tud – Protein tudor, Drosophila melanogaster

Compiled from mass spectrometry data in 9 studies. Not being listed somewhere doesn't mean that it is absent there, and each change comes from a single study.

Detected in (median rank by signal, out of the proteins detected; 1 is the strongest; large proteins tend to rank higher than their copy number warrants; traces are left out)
preblastoderm embryo extract	rank 420 of 2500 (1 study)
prepupa	rank 1500 of 6900 (1 study)
testis	rank 1500 of 5700 (1 study)
S2R+ cells	rank 1400 of 4200 (1 study)
larva	rank 2000 of 5100 (2 studies, 1100 to 3000)
midgut	rank 1400 of 2400 (1 study)
whole body	rank 3000 of 4900 (2 studies, 1400 to 4600)

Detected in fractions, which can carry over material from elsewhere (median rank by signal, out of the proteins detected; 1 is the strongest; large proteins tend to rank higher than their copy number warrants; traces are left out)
S2 cells, lipid droplets	rank 600 of 4100 (1 study)